Lipid mediators in mouse C10 alveolar type II epithelial cells after 2 h of DMSO vehicle

C10 cells are an immortalized, non-transformed alveolar type II epithelial line derived from a BALB mouse. Here, serum-deprived cells were given only the DMSO vehicle for 2 hours as the control for a low molecular weight polycyclic aromatic hydrocarbon exposure. A targeted LC-MS/MS panel quantified oxidized fatty acid mediators such as eicosanoids, docosanoids and linoleic acid oxidation products in the washed cells.

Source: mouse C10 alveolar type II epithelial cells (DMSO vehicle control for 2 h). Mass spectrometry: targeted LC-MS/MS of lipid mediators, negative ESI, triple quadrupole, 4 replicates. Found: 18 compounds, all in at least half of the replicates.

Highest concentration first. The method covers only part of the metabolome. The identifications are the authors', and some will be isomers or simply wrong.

• 15(S)-HETE
• 12-HEPE
• PGF2a
• 12(S)-HETE
• 14-HDHA
• PGE2
• 17-HDHA
• 9-OxoODE
• 5-HETE
• 8-HETE
• Lipoxin A4
• 11,12-EET
• 15R-Lipoxin A4
• 14,15-EET
• 8-iso-15R-PGF2alpha
• 8,9-EET
• 8-iso-PGF2alpha
• 15R-PGF2alpha

Lipoxygenase products dominate the panel, led by 15(S)-HETE, with 12-HEPE, 12(S)-HETE and the DHA-derived 14- and 17-HDHA also prominent. The cyclooxygenase products PGF2a and PGE2 are present at similar levels. Only a targeted set of mediators was measured, so this is not a full survey of cellular lipids.